dgcQ, Probable diguanylate cyclase DgcQ, Escherichia coli

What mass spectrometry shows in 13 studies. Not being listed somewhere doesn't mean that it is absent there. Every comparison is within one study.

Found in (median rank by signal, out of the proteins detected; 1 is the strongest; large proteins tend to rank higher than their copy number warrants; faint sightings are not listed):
- cultured cells (Escherichia coli with Escherichia virus T7) [rank 450 of 2700 (1 study)]
- cultured cells [rank 1300 of 2300 (9 studies, middle half 1100 to 1400)]
- cultured cells (Escherichia coli with Escherichia phage hildybeyeler) [rank 1400 of 2400 (1 study)]
- biofilm [rank 1700 of 2500 (1 study)]

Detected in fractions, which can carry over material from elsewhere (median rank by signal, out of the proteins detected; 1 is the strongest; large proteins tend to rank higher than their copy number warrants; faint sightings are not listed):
- cultured cells, membrane vesicles, gradient fraction 4 [rank 430 of 2000 (1 study)]
- cultured cells, membrane vesicles, gradient fraction 5 [rank 460 of 2000 (1 study)]
- cultured cells, membrane vesicles, gradient fraction 3 [rank 430 of 1600 (1 study)]
- cultured cells, membrane vesicles, gradient fraction 6 [rank 540 of 2000 (1 study)]

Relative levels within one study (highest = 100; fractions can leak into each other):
- fractions of cultured cells: membrane vesicles, gradient fraction 4 100, membrane vesicles, gradient fraction 5 82, membrane vesicles, gradient fraction 3 82, membrane vesicles, gradient fraction 6 68, down to membrane vesicles, gradient fraction 8 39

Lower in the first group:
- periplasmic hGH production (OmpA signal peptide) vs empty vector — Escherichia coli W3110 Δrha cells carrying a rhamnose-inducible expression vector, grown in LB — 1.7x (n=3)
- hfq deletion vs wild type — Escherichia coli K-12 MG1655 cells grown in Gutnick minimal medium and nitrogen-starved for 24 h — 1.5x (n=3)